**NHL (Ring finger b-box coiled coil) domain containing (nhl-2), Caenorhabditis elegans**

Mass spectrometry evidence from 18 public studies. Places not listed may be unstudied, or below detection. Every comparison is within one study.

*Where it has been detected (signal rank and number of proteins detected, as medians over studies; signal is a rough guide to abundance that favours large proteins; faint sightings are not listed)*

- young adult  #1400 of 5200 (2 studies, 1200 to 1600)
- embryo  #860 of 1900 (1 study)
- whole animal  #2100 of 5000 (3 studies, 1300 to 2200)
- whole organism  #2500 of 4500 (5 studies, 1800 to 2600)
- whole body  #3100 of 5200 (2 studies, 2700 to 3500)

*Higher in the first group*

- insoluble fraction of lysate from non-synchronized hsp-17 deletion Caenorhabditis elegans heated at 37 °C; added Sip1 vs no added chaperone: 3.7-fold (n=4)
- whole adult Caenorhabditis elegans worms fed E. coli HT115; tif-1A RNAi vs control RNAi at adult day 12: 1.6-fold (n=5)
- whole 4-day-old adult Caenorhabditis elegans EG1285 unc-47p::GFP GABAergic reporter worms; 200 µg/mL silica nanoparticles vs water mock control: 1.6-fold (n=6)

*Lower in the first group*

- whole adult C. elegans worms; daf-2(e1370) vs wild type, both at day 15 of adulthood: 1.9-fold (n=4)

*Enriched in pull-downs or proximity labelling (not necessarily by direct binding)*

- anti-GFP pull-downs from embryos of Caenorhabditis elegans; MEG-1::GFP pull-down vs untagged N2 control: 5.5-fold (n=2)
- streptavidin pull-downs from L4-stage Caenorhabditis elegans worms grown on OP50 with biotin at 25 C; MSTR-1::TurboID pull-down vs wild-type N2 (no TurboID): quantified only in MSTR-1 TurboID (n=3)
- oligo(dT) pull-downs from young adult wild-type Caenorhabditis elegans worms; UV-crosslinked vs non-crosslinked oligo(dT) capture, wild type: 7.3-fold (n=2)
- oligo(dT) pull-downs from young adult vhl-1(ok161) mutant Caenorhabditis elegans worms; UV-crosslinked vs non-crosslinked oligo(dT) capture, vhl-1(ok161) mutant: 59-fold (n=2)